At5g55860 (WEB family protein At5g55860) in Arabidopsis thaliana

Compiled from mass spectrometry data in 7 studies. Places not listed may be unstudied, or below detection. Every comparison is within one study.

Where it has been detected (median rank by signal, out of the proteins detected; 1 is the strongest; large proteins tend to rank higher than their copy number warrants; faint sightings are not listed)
seedling; no. 2900 of 6000 (4 studies, 2300 to 3400)
whole plant; no. 4500 of 10000 (1 study)

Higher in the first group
nitrogen starvation vs control with nitrogen — Arabidopsis thaliana Col-0 plants — 5-fold (n=4)
nitrogen starvation vs control with nitrogen, in atg5 knockout — Arabidopsis thaliana plants — 9.8-fold (n=4)
nitrogen starvation vs control with nitrogen, in atg7 knockout — Arabidopsis thaliana plants — 7.2-fold (n=4)
nitrogen starvation vs control with nitrogen, in atg8 nine-gene mutant — Arabidopsis thaliana plants — 5.4-fold (n=4)

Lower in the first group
lon1-1 mutant vs wild type Col-0 — 8-day-old dark-grown seedlings of Arabidopsis thaliana — 2-fold (n=3)

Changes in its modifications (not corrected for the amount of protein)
K270 ubiquitination (K-ε-GG) (Q9LVQ4): dexamethasone (10 µM, 6 h, VND7 induction) vs mock, in VND7-VP16-GR line — 10-day-old Arabidopsis thaliana seedlings — 3.5-fold higher (n=4)